== Glycine max LOC100779210 (ACT domain-containing protein) ==

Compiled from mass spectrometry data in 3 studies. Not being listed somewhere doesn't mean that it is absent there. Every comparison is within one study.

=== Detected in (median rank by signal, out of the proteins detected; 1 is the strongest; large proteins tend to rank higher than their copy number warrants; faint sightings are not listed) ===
- root | #1800 of 5500 (1 study)
- leaf | #2600 of 7200 (1 study)
- radicle | #1900 of 3100 (1 study)